# CEP170 – Centrosomal protein 170 in Macaca mulatta

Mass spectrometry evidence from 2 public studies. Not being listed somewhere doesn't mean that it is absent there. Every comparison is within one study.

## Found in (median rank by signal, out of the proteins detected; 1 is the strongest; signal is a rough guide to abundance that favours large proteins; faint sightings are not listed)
- ileocecum	rank 1100 of 5300 (1 study)
- superior temporal gyrus	rank 1800 of 6000 (1 study)
- hippocampus	rank 2000 of 5800 (1 study)
- supramarginal gyrus	rank 2100 of 6200 (1 study)
- frontal pole	rank 2200 of 6000 (1 study)
- hypothalamus	rank 2400 of 6100 (1 study)
- spleen	rank 3800 of 6400 (1 study)
- thymus	rank 4200 of 6800 (1 study)

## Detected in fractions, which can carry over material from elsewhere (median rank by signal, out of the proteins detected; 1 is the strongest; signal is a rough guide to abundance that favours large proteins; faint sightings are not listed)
- prefrontal cortex, heat-stable fraction	rank 260 of 1200 (1 study)